Bile acids and free fatty acids in urine of human adults with gallstones classed as Liver Qi Stagnation

Urine was collected from adults with gallstones who were classed under the traditional Chinese medicine syndrome 'Liver Qi Stagnation'. It was analysed with a targeted, calibrated reversed-phase LC-MRM panel of bile acids, including sulfated and conjugated forms, and free fatty acids. Bile acids reach urine mainly after sulfation in the liver.

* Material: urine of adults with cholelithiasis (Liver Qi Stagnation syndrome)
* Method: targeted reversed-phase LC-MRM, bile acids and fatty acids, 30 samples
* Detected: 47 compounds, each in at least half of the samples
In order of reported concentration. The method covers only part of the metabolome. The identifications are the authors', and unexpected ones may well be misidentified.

rank,name
1,FA 8:0;O
2,Glycochenodeoxycholic acid 3-sulfate
3,Glycolithocholic acid 3-sulfate
4,Glycodeoxycholic acid 3-sulfate
5,Linoleic acid
6,Oleic acid
7,FA 18:0;O
8,FA 20:3
9,Taurolithocholic acid 3-sulfate
10,Norcholic acid
11,FA 22:3
12,FA 10:1
13,FA 18:2
14,FA 18:1
15,Arachidonic acid
16,Hyocholic acid
17,Glycocholic acid
18,Cholic acid
19,Taurodeoxycholic acid 3-sulfate
20,Ursocholic acid
21,Docosahexaenoic acid
22,FA 20:2
23,Adrenic acid
24,FA 20:0
25,12-Oxochenodeoxycholic acid
26,Glycocholic acid 3-sulfate
27,FA 22:5
28,Erucic acid
29,FA 19:1
30,Chenodeoxycholic acid 3-sulfate
31,Deoxycholic acid 3-sulfate
32,7-Oxodeoxycholic acid
33,FA 12:0;O2
34,Tauro-alpha-muricholic acid
35,alpha-Muricholic acid
36,Phytanic acid
37,omega-Muricholic acid
38,Tauro-beta-muricholic acid
39,Glycodeoxycholic acid
40,Lithocholic acid 3-sulfate
41,Isodeoxycholic acid
42,Chenodeoxycholic acid
43,FA 18:4
44,Docosapentaenoic acid
45,3-Epideoxycholic acid
46,Hyodeoxycholic acid
47,3-Oxodeoxycholic acid

Sulfated glycine conjugates of chenodeoxycholic, lithocholic and deoxycholic acid are the most abundant bile acids measured, well above unsulfated glycodeoxycholic and chenodeoxycholic acid.